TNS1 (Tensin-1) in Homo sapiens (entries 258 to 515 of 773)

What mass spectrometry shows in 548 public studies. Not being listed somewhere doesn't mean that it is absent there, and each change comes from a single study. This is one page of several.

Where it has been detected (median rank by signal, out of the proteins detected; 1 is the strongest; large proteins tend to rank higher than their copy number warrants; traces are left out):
transplanted colon organoids | no. 2300 of 4700 (1 study)
temporal cortex | no. 2400 of 4800 (2 studies, 2000 to 2800)
cerebellum | no. 2100 of 3800 (2 studies, 1900 to 2300)
podocytes | no. 1900 of 2900 (1 study)
NCH82 cells | no. 1800 of 2600 (1 study)
macrophages | no. 2100 of 3600 (2 studies, 1800 to 2400)
HFF cells infected with parasites (Toxoplasma gondii with Homo sapiens) | no. 2200 of 4000 (1 study)
SK-N-SH cells | no. 2000 of 3300 (1 study)
temporal lobe | no. 2200 of 3800 (1 study)
patient-derived tumoroids | no. 2900 of 6600 (1 study)
bone marrow stromal stem cells | no. 2200 of 3700 (1 study)
brain microvascular endothelial cells | no. 2600 of 5100 (4 studies, 1700 to 2800)
entorhinal cortex | no. 2500 of 4800 (1 study)
SK-N-SH cells (Homo sapiens with West Nile virus) | no. 2100 of 3200 (1 study)
iPSC-derived astrocytes | no. 3000 of 6800 (2 studies, 2900 to 3200)
hCMEC/D3 cells | no. 2700 of 5500 (2 studies, 1500 to 4000)
cerebral cortex | no. 2800 of 5500 (4 studies, 1600 to 3200)
U-87 MG cells | no. 3300 of 7900 (2 studies, 3200 to 3400)
A549 cells | no. 3400 of 8100 (5 studies, 2000 to 5500)
A549-ACE2 cells | no. 2900 of 6000 (2 studies, 1900 to 3900)
stem cell-derived cardiomyocyte aggregates | no. 2400 of 4000 (1 study)
SK-N-SH cells (Homo sapiens with Japanese encephalitis virus) | no. 2200 of 3200 (1 study)
monocyte-derived macrophages | no. 2900 of 5800 (5 studies, 1800 to 4100)
Huh7 cells | no. 3600 of 9000 (4 studies, 930 to 6400)
perirhinal cortex | no. 2700 of 4900 (1 study)
tonsil | no. 2700 of 5000 (1 study)
choroid plexus organoids | no. 3100 of 6300 (1 study)
induced hepatocytes | no. 3000 of 5900 (1 study)
colorectal adenoma | no. 2800 of 5200 (2 studies)
middle temporal gyrus | no. 2200 of 3200 (1 study)
iPSC-derived cardioids | no. 2700 of 4600 (1 study)
Ewing sarcoma xenograft tumors (Homo sapiens with Mus musculus) | no. 2900 of 5600 (1 study)
HepAD38 cells | no. 2600 of 4400 (1 study)
frontal cortex | no. 2600 of 4100 (3 studies, 2400 to 4700)
A1847 cells | no. 2600 of 4400 (1 study)
HUVEC | no. 3200 of 6500 (5 studies, 570 to 4500)
NB1 cells | no. 3700 of 8300 (2 studies, 2800 to 4600)
2-cell embryo | no. 3200 of 6100 (1 study)
PC-3 cells | no. 3900 of 9000 (1 study)
peripheral blood mononuclear cells | no. 3300 of 6500 (2 studies, 2700 to 4000)
CD34+ hematopoietic stem/progenitor cells | no. 3500 of 7000 (1 study)
dental pulp stem cells | no. 2800 of 4400 (1 study)
THP-1 macrophages (Homo sapiens with Vaccinia virus) | no. 3600 of 7200 (1 study)
jejunal mucosa | no. 3400 of 6400 (1 study)
MDA-MB-468 cells | no. 4000 of 8800 (2 studies, 3900 to 4100)
rectal cancer | no. 2700 of 4000 (1 study)
colon organoids | no. 3700 of 7400 (1 study)
germinal vesicle oocytes | no. 3400 of 6000 (1 study)
pericytes (Homo sapiens with Severe acute respiratory syndrome coronavirus 2) | no. 3500 of 6500 (1 study)
pericytes (Homo sapiens with Human immunodeficiency virus 1 with Severe acute respiratory syndrome coronavirus 2) | no. 3500 of 6500 (1 study)
HMC3 cells | no. 4100 of 8100 (2 studies, 3900 to 4300)
pericytes | no. 3700 of 6500 (1 study)
OVCAR-8 cells | no. 3700 of 6300 (2 studies, 3500 to 4000)
A549-hACE2 cells | no. 3900 of 6700 (1 study)
A549-ACE2 cells (Homo sapiens with Severe acute respiratory syndrome coronavirus 2) | no. 3700 of 6000 (2 studies, 3300 to 4000)
SH-SY5Y cells | no. 4600 of 8900 (4 studies, 3000 to 6400)
A375 cells | no. 4600 of 9000 (1 study)
iPSC-derived myoblasts | no. 3700 of 5700 (1 study)
A549-hACE2 cells (Homo sapiens with Severe acute respiratory syndrome coronavirus 2) | no. 4100 of 6700 (1 study)
HT-1080 cells | no. 4800 of 8900 (1 study)
GAMG cells | no. 4400 of 7400 (1 study)
D283 Med cells | no. 5000 of 9600 (1 study)
NCI-H660 cells | no. 5100 of 9500 (1 study)
IMR-90 cells | no. 4500 of 7500 (1 study)
HCT116 cells | no. 5200 of 9900 (2 studies, 4700 to 5800)
hippocampal graft (Homo sapiens with Mus musculus) | no. 4900 of 7600 (1 study)
HepG2 cells | no. 5100 of 8200 (3 studies, 2800 to 5600)
iPSC-derived macrophages | no. 5400 of 9100 (1 study)
HT-29 cells | no. 5300 of 8300 (2 studies, 4700 to 5800)
LS180 cells | no. 6500 of 11000 (1 study)
A549 cells (Homo sapiens with Influenza A virus) | no. 5700 of 8600 (1 study)

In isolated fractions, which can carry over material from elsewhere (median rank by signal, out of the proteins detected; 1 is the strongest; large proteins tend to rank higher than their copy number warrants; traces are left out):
cerebral cortex, microvessels | no. 62 of 6100 (1 study)
aorta, heparin cation exchange peak | no. 96 of 1900 (1 study)
brain microvessels, microvessels | no. 100 of 1600 (1 study)
aorta, anion exchange late peak | no. 90 of 1200 (1 study)
aorta, whole extract | no. 100 of 1200 (1 study)
breast adipose tissue, extracellular vesicles | no. 150 of 2300 (1 study)
aorta, anion exchange early peak | no. 120 of 1200 (1 study)
hippocampus, extracellular matrix | no. 100 of 500 (1 study)
cerebellum, extracellular matrix | no. 94 of 390 (1 study)
angular gyrus, sarkosyl-insoluble fraction | no. 530 of 7500 (1 study)
foreskin fibroblasts, nucleus | no. 440 of 4500 (1 study)
fibroblasts, nucleus (Homo sapiens with Murine respirovirus) | no. 560 of 6600 (1 study)
fibroblasts, nucleus | no. 570 of 6600 (1 study)
placenta, extracellular matrix | no. 240 of 1100 (1 study)
red blood cells, membranes | no. 270 of 1100 (1 study)
dermal fibroblasts, extracellular matrix | no. 330 of 1400 (1 study)
HUVEC, extracellular matrix deposit | no. 370 of 1700 (1 study)
ASC52telo cells, extracellular vesicles | no. 580 of 3700 (1 study)
fibroblasts, organelles (Homo sapiens with Murine respirovirus) | no. 780 of 6700 (1 study)
fibroblasts, organelles | no. 810 of 6700 (1 study)
stomach, ultrafiltrate below 10 kDa | no. 410 of 1700 (1 study)
engineered vascular tissue, ECM-enriched extract (guanidine) | no. 900 of 7800 (1 study)
fibroblasts, mitochondria | no. 500 of 2300 (1 study)
adipocytes, mitochondria | no. 500 of 2000 (1 study)
brain, sarkosyl-insoluble fraction | no. 690 of 2500 (1 study)
engineered vascular tissue, soluble extract | no. 1400 of 8100 (1 study)
liver, low-speed pellet | no. 1000 of 3600 (1 study)
U2OS cells, chromatin | no. 1100 of 4400 (2 studies, 840 to 1400)
spinal cord, synaptoneurosomes | no. 1400 of 5500 (1 study)
foreskin fibroblasts, cytoplasm | no. 1500 of 5900 (1 study)
brain white matter, myelin | no. 1400 of 4600 (1 study)

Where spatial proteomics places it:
plasma membrane | fibroblasts, SGBS adipocytes
cytosol, including cytoskeleton | U251 cells
nucleus | SGBS preadipocytes

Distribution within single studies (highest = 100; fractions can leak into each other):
pleura cancer cell lines 100, bone cancer cell lines 98, thyroid cancer cells 80, kidney cancer cell lines 76, down to pancreas cancer cell lines 14
HCC1569 cells 100, SK-BR-3 cells 59, HCC70 cells 48, HCC1937 cells 43, down to MCF7 cells 26
SUM185PE cells 100, MDA-MB-468 cells 38, HCC1937 cells 34, HCC2157 cells 32, down to HCC1599 cells 25
foreskin fibroblasts 100, embryoid bodies 11, induced pluripotent stem cells 7
foreskin fibroblasts 100, embryoid bodies 23, embryonic stem cells 20
foreskin fibroblasts 100, embryoid bodies 26, embryonic stem cells 23
NALL-1 cells 100, COG-LL-355h cells 95, RCH-ACV cells 93, MHH-CALL-4 cells 92, down to MOLT-14 cells 12
foreskin fibroblasts 100
iPSC-derived endothelial cells 100, HUVEC 61
SK-N-AS cells 100, CAL-33 cells 14, Jurkat cells 9, HEK293T cells 8
adipocytes 100, white adipose tissue 74, stromal vascular fraction 17
RPE1 cells 100, U2OS cells 60, HCT116 cells 6, HEK293T cells 5
SNU-387 cells 100, SNU-182 cells 87, Huh7 cells 56, PH5CH hepatocytes 49, down to HepG2 cells 30
SW1990 cells 100
U2OS cells 100, RKO cells 6, A549 cells 2, MCF7 cells 1, down to HEK293 cells 1
SNU-387 cells 100, SNU-182 cells 87, PH5CH-LTm cells 65, PH5CM-LTb1 cells 59, down to HepG2 cells 30
pancreatic stellate cells 100, PANC-1 and stellate cell co-culture 21
pancreatic stellate cells 100, PANC-1 and stellate cell co-culture 28
bone marrow reticulocytes 100, reticulocytes 69, red blood cells 9
gastric tumor stroma 100, gastric tumor tissue immune cells 14

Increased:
human 1BR3-hTERT immortalized fibroblasts; 6 Gy irradiation (48 h) vs untreated, in PBRM1 knockout cells: 1.5x (n=2)
FACS-purified hCD45+ hCD33+ leukemic blasts from acute myeloid leukemia; second-passage xenograft vs primary sample: quantified only in Xenograft P2 (n=5)
extracellular vesicles isolated from human amniotic fluid; term vs second trimester gestation: 2.1x (n=6)
differentiated polarized monolayers of human ARPE-19 cells; LPS (24 h) vs untreated: 1.6x (n=3)
human ASC/TERT1 adipose-derived mesenchymal stem cells carrying an empty vector; osteogenic induction for 14 days vs growth medium (day 0), mock control cells: 6.9x (n=3)
human ASC/TERT1 adipose-derived mesenchymal stem cells carrying a control shRNA vector; osteogenic induction for 14 days vs growth medium (day 0), control shRNA cells: 6.5x (n=3)
human bone marrow-derived mesenchymal stromal cells expanded in culture; adipogenic differentiation (14 days) vs undifferentiated: 1.7x (n=5)
human C3A hepatocellular carcinoma cells; 3D culture vs 2D culture: 2.6x (n=3)
differentiated epithelial cells of human colon organoids grown in vitro vs stem cells of human colon organoids grown in vitro; differentiated cells vs stem cells: 1.9x (n=3)
FACS-sorted erythroid cells from in vitro differentiation of human CD34+ hematopoietic stem and progenitor cells; late basophilic stage vs proerythroblast/early basophilic stage: 2.2x (n=4)
FACS-sorted erythroid cells from in vitro differentiation of human CD34+ hematopoietic stem and progenitor cells; polychromatophilic stage vs late basophilic stage: 4.2x (n=4)
FACS-sorted erythroid cells from in vitro differentiation of human CD34+ hematopoietic stem and progenitor cells; orthochromatic stage vs polychromatophilic stage: 2x (n=4)
laser-microdissected epithelial cells from human fallopian tube lesions and high-grade serous carcinoma; invasive carcinoma vs FOXJ1-negative epithelium: 1.8x (n=6)
human hematopoietic stem cells cultured ex vivo; day 11 vs day 7 of culture: 11x (n=4)
human HepG2 cells; DFX (iron chelator) treatment vs untreated: 1.5x (n=3)
human Huh7 hepatoma cells; 10 mM FAC vs untreated: 1.6x (n=4)
human Huh7 hepatoma cells; 10 mM FAC with copper vs untreated: 1.9x (n=4)
human imBMEP-A immortalized bone marrow erythroid progenitor cells; day 7 vs day 0 of differentiation: 1.7x (n=8)
induced hepatocytes differentiated from human iPSCs in culture vs human induced pluripotent stem cells; induced hepatocytes vs iPSCs, both control: quantified only in iHep control (n=5)
H9 human embryonic stem cells differentiating into induced neurons by NGN2 induction; day 1 vs day 0 of neuronal differentiation: 1.9x (n=2)
H9 human embryonic stem cells differentiating into induced neurons by NGN2 induction; day 2 vs day 0 of neuronal differentiation: 2.9x (n=2)
H9 human embryonic stem cells differentiating into induced neurons by NGN2 induction; day 4 vs day 0 of neuronal differentiation: 2.5x (n=2)
H9 human embryonic stem cells differentiating into induced neurons by NGN2 induction; day 6 vs day 0 of neuronal differentiation: 2.1x (n=2); this study has 2 more such comparisons
decellularized extracellular matrix deposited by iPSC-derived cardiac fibroblasts; pro-fibrotic conditions (no bFGF, higher seeding density) vs control (bFGF): 6.3x (n=3)
human iPSC-derived cardiomyocytes; day 60 vs day 5 of maturation, wild type: quantified only in WT day 60 flat (n=3)
human iPSC-derived endothelial cells vs human induced pluripotent stem cells; iPSC-derived endothelial cells (day 21) vs undifferentiated iPSCs: quantified only in iEC (n=3)
human induced pluripotent stem cells differentiated into keratinocytes in culture; day 17 of differentiation vs day 0: 4.1x (n=5)
human KOLF2.1J iPSCs differentiated into neurons in culture; day 10 of neuronal differentiation vs undifferentiated iPSCs: 2x (n=5)
immortalized human KM155C25 skeletal muscle satellite cells; differentiation day 3 (72 h) vs proliferating myoblasts (day -1): 1.6x (n=3)
immortalized human KM155C25 skeletal muscle satellite cells; differentiation day 4 (96 h) vs proliferating myoblasts (day -1): 1.9x (n=3)
left ventricular myocardium of human hearts; HFrEF without right ventricular dysfunction vs non-failing donor hearts: 1.9x (n=10)
RIPA-soluble protein fraction of human liver tissue; severe alcohol-related hepatitis vs healthy liver: 1.9x (n=11)
RIPA-soluble protein fraction of human liver tissue; alcohol-related cirrhosis vs healthy liver: 2.7x (n=11)
human LX2 hepatic stellate cells; TGFb vs serum-free medium alone: 1.7x (n=3)
human LX-2 hepatic stellate cell line lysates; TGF-β1 vs untreated: 3.4x (n=6)
conditioned medium of human LX-2 hepatic stellate cell line; TGF-β1 vs untreated: 1.9x (n=4)
human mesenchymal stem cells during induced adipogenic differentiation; day 2 vs day 0 of adipogenic induction, no inhibitor: 1.6x (n=3)
human monocyte-derived macrophages; metformin vs no metformin, both with IFN-gamma: 1.6x (n=8)
monocyte-derived myeloid cells from healthy human blood donors; CAF-induced MDSC vs immature dendritic cells: 4.7x (n=3)
primary human myotubes differentiated in culture from skeletal muscle myoblasts in serum-free medium; day 10 vs day 1 of differentiation, without IGF1: 1.7x (n=4)
primary human myotubes differentiated in culture from skeletal muscle myoblasts in serum-free medium; day 10 vs day 1 of differentiation, with IGF1: 2.1x (n=4)
formalin-fixed paraffin-embedded pancreas tissue from people; pancreatic ductal adenocarcinoma vs normal: 3x (n=9)
human PaTu-8988T pancreatic cancer cells; 5 uM brequinar (24 h) vs DMSO: 1.5x (n=3)
human ReNcell neural stem cells differentiated into neurons; day 8 vs day 0 of neuronal induction, 2D culture: 2.3x (n=2)
human ReNcell neural stem cells differentiated into neurons; day 18 vs day 0 of neuronal induction, 2D culture: 3x (n=2)
human ReNcell neural stem cells differentiated into neurons; day 18 vs day 0 of neuronal induction, 3D culture: 1.8x (n=2)
human RPE1 cells arrested in G1 with palbociclib; palbociclib 6 days vs 2 days: 1.4x (n=3)
human SEM B-cell acute lymphoblastic leukemia cells carrying an auxin-inducible degron on CTCF; CTCF degradation by IAA (48 h) vs untreated: 1.3x (n=3)
formalin-fixed paraffin-embedded soft tissue sarcoma tumours from patients; leiomyosarcoma vs undifferentiated pleomorphic sarcoma: 1.7x (n=10)
human SW1222 colorectal cancer cells; hypoxia vs normoxia, both at pH 7.4: 2.6x (n=3)
human SW1222 colorectal cancer cells; hypoxia vs normoxia, both at pH 6.4: 6x (n=3)
human SW1222 colorectal cancer cells; acidic pH 6.4 vs pH 7.4, both in hypoxia: 2.6x (n=3)
laser-microdissected grey matter of temporal cortex from human post-mortem brain; semantic dementia vs non-demented controls: 1.7x (n=22)
formalin-fixed paraffin-embedded testis biopsies from men with azoospermia; Sertoli cell only syndrome vs obstructive azoospermia with normal spermatogenesis: 1.5x (n=9)
human naive pluripotent stem cells differentiated in 2D culture toward trophectoderm; 2% DMSO vs N2B27 medium without DMSO: 1.6x
human umbilical vein endothelial cells (HUVEC) cultured under flow or static conditions; laminar shear stress vs static: 1.7x (n=4)
human umbilical vein endothelial cells (HUVEC) cultured under flow or static conditions; laminar vs oscillatory shear stress: 2.5x (n=4)

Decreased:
human A1847 ovarian cancer cells; dBET6-resistant vs parental: 3.2x (n=4)
human A1847 ovarian cancer cells; thalidomide-degrader-resistant vs parental: 6.3x (n=4)
adrenal gland tissue from children; adrenocortical tumour vs normal adrenal tissue: 3x (n=32)
primary human brain astrocytes cultured from healthy cortical tissue; SARS-CoV-2 infection vs mock: 1.9x (n=3)
primary human brain astrocytes cultured from healthy cortical tissue; HIV-1 and SARS-CoV-2 co-infection vs mock: 2.1x (n=3)
surgically resected breast tissue from patients with triple-negative breast cancer; triple-negative breast tumor vs matched adjacent non-tumor tissue: 2.7x (n=9)
formalin-fixed paraffin-embedded tissue from colorectal cancer patients; primary colorectal cancer tumour vs normal colon tissue: 4.8x (n=16)
colon tissue from colorectal cancer patients; colorectal cancer tumor vs adjacent normal tissue: 2.4x (n=45)
colorectal adenocarcinoma tissue of colorectal cancer patients vs colonic mucosa of colorectal cancer patients; colorectal adenocarcinoma vs matched benign colonic mucosa: 1.7x (n=15)
cultured human cells (FamC set); Torin vs DMSO: 1.4x (n=4)
cultured human cells (FamC set); Torin plus ATR inhibitor vs Torin alone: 1.3x (n=4)
cultured human cells (FamB set); Torin vs DMSO: 1.5x (n=4)
microdissected parenchymal regions of pancreas from pancreatic ductal adenocarcinoma patients; neoplastic parenchyma vs histologically healthy acinar parenchyma: 2.7x (n=9)
human Hep3B hepatoma cells with endogenous PNPLA3 (HiBiT-tagged); PNPLA3-I148M vs wild-type PNPLA3, both treated with oleic acid for 16 h: 1.4x (n=8)
human HFF-1 foreskin fibroblasts; HCMV infection (72 h) vs mock, in wild-type cells: 2x (n=4)
human HFF-1 foreskin fibroblasts; HCMV infection (72 h) vs mock, in ZAP knockout cells: 1.6x (n=4)
human HMC3 microglial cells; narciclasine (24 h) vs DMSO: 1.8x (n=3)
human HMC3 microglial cells; Torin2 (24 h) vs DMSO: 2.5x (n=3)
human Huh7 hepatoma cells; SARS-CoV infection (48 h) vs mock: 1.4x (n=3)
infrarenal abdominal aorta tissue from human adults; aneurysm tissue without thrombus vs control aorta: 5.8x (n=5)
human induced pluripotent stem cells differentiated into keratinocytes in culture; passage 0 vs day 17 of differentiation: 2x (n=5)
adjacent non-tumour kidney tissue from patients with chromophobe renal cell carcinoma; chromophobe renal cell carcinoma tumour vs adjacent healthy kidney tissue: 11x (n=10)
liver tissue from patients with hepatocellular carcinoma; hepatocellular carcinoma tumor vs adjacent non-tumor tissue: 1.8x (n=124)
fresh-frozen tumour tissue from patients with liver or bile duct cancers; hepatocellular carcinoma vs intrahepatic cholangiocarcinoma on normal liver: 2.6x (n=6)
liver tissue of hepatocellular carcinoma patients; hepatocellular carcinoma tumor vs matched adjacent non-tumor tissue: 1.9x (n=8)
liver tissue of patients with metastatic colorectal cancer vs colon tissue of patients with metastatic colorectal cancer; liver metastasis vs normal adjacent colon mucosa: 2.7x (n=4)
surgically resected lung tissue from lung adenocarcinoma patients; lung adenocarcinoma vs matched adjacent normal lung: 2.1x (n=22)
lung tissue of non-small cell lung cancer patients; lung tumor vs normal tumor-adjacent tissue: 3.2x (n=25)
early-stage non-small cell lung cancer tumours; large cell neuroendocrine carcinoma vs adenocarcinoma: 1.3x (n=10)
primary non-small cell lung tumours from patients; squamous cell carcinoma vs adenocarcinoma: 2.1x (n=24)
human MCF7 breast cancer cells; long-term estrogen-deprived (LTED) vs parental, both serum-starved and unstimulated: quantified only in parental 0 min (n=3)
human MDA-MB-231 breast cancer cells; WEHI-092 (6 h) vs DMSO: quantified only in control 6 h (n=5)
human MDA-MB-231 triple-negative breast cancer cells; radioresistant vs parental (radiosensitive): quantified only in parental (n=3)
WHO grade I meningioma tumour tissue from patients; formalin-fixed paraffin-embedded vs fresh frozen preservation: 3.1x (n=8)
human MRC-5 lung fibroblast cells; baicalein vs control, both stimulated with TGF-β1: 1.5x (n=3)
human PC3 cells; compound T (48 h) vs DMSO: 1.8x (n=3)
human erythrocytes isolated from peripheral blood vs human circulating reticulocytes isolated from peripheral blood; erythrocytes vs circulating reticulocytes: 7x (n=4)
in vitro differentiated human SGBS adipocytes; 10 µM TBBPA vs DMSO (4 days): 1.6x (n=4)
in vitro differentiated human SGBS adipocytes; 10 µM TCBPA vs DMSO (4 days): 1.5x (n=4)
in vitro differentiated human SGBS adipocytes; 10 µM TBBPA vs DMSO (8 days): 2.5x (n=4)
in vitro differentiated human SGBS adipocytes; 10 µM TCBPA vs DMSO (8 days): 1.8x (n=4)
human SH-SY5Y neuroblastoma cells; differentiation for 10 days vs undifferentiated, wild type: 8.9x (n=3)
full-thickness skin biopsies from leg wounds of healthy older adults; 7 days after wounding vs 1 day after wounding: 1.6x (n=14)
sonicate fluid from arthroplasty components removed at revision surgery from people; periprosthetic joint infection vs non-infectious arthroplasty failure: 3.7x (n=24)
chromatin fraction of human U2OS cells; H2O2 (20 min) vs untreated: 1.8x (n=4)
human UM-Chor1 chordoma cells expressing Cas9; TBXT-inhibiting DARPin D4 vs control DARPin E3_5, both with non-targeting sgRNA: 3x (n=3)

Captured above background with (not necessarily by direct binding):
anti-HA pull-downs from human cultured cells arrested in mitosis with nocodazole and treated with BI-2536; PLK1-3HA pull-down vs control pull-down: quantified only in PLK1-3HA (n=6)
streptavidin pull-downs of biotinylated proteins from human MRC-5/hTERT lung fibroblasts expressing TurboID fusions; IRF9-TurboID vs TurboID-GFP, both with IFN-α2 for 120 min: 2.9x (n=3)
anti-GFP pull-downs from human U2OS cells; GFP-VPS4a pull-down vs GFP control pull-down: quantified only in VPS4a bait (n=3)

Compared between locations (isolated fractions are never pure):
Homo sapiens; embryonal carcinoma cells vs foreskin fibroblasts: quantified only in Fibroblasts (n=3)
Homo sapiens; primary adipocytes vs stromal vascular fraction: 5.9x higher (n=7)
Homo sapiens; cancer-associated fibroblasts vs cancer cell lines: 56x higher (n=3)
Homo sapiens cardiac progenitor cells extracellular vesicles; P1 subpopulation vs unfractionated bulk sEVs: 3.6x higher (n=4)
Homo sapiens; artery vs adjacent parenchyma, non-demented control: quantified only in Control artery (n=4)
cortical brain tissue of healthy adult humans; isolated cerebral vessels vs bulk cortical tissue: 13x higher (n=4)
Homo sapiens; cultured fibroblasts vs cultured keratinocytes: quantified only in fibroblasts (n=5)
Homo sapiens; embryonic stem cells vs foreskin fibroblasts: quantified only in Fibroblasts (n=3)
laser-capture microdissected formalin-fixed lung tissue from humans; epithelium overlying fibroblastic foci vs IPF alveoli: 4.6x lower (n=11)
Homo sapiens; fibroblasts vs embryonic stem cells: 4.4x higher (n=3)
laser-capture microdissected formalin-fixed lung tissue from humans; fibroblastic foci vs IPF alveoli: 2.6x higher (n=12)
Homo sapiens; fibroblasts vs iPSCs: 12x higher (n=3)
Homo sapiens; foreskin fibroblasts vs H9 embryonic stem cells: 4.8x higher (n=3)
Homo sapiens; foreskin fibroblasts vs HS980 embryonic stem cells: 4.2x higher (n=3)
Homo sapiens foreskin fibroblasts; nuclear vs cytoplasmic fraction, mock-infected: 5.8x higher (n=3)
Homo sapiens; immortalized HCMEC/D3 cells vs primary HBMVEC: 3.3x lower (n=3)
Homo sapiens; hepatic stellate cells vs hepatocytes: 3.7x higher (n=3)
Homo sapiens; HUVECs vs iPSCs: quantified only in HUVEC (n=3)
laser-microdissected formalin-fixed paraffin-embedded lung sections from people with idiopathic pulmonary fibrosis; blood vessels vs alveoli: 2.6x higher (n=3)
Homo sapiens; stroma vs tumor epithelium: 7.8x higher (n=15)
Homo sapiens; tumor cell compartment vs stroma compartment, primary tumor: 44x lower (n=12)
Homo sapiens; subacromial bursa vs supraspinatus tendon: 2.5x higher (n=7)
Homo sapiens trophectoderm stem cells; extracellular vesicles vs whole cell lysate: 4.8x higher (n=6)
Homo sapiens; whole adipose tissue vs stromal vascular fraction: 4.5x higher (n=7)

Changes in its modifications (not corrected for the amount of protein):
K239 ubiquitylation (GlyGly on lysine) (Q9HBL0): left atrial appendage tissue of patients undergoing cardiac valve surgery; atrial fibrillation vs sinus rhythm: 2x higher (n=3)
S1024 phosphorylation (Q9HBL0): human cardiac myocytes (HCM) in culture; 10% serum (10 min) vs untreated: 2x higher (n=4)
S1024 phosphorylation (Q9HBL0): human retinal pigment epithelial cells; USP7 inhibitor (2 h) vs untreated: 1.4x lower (n=3)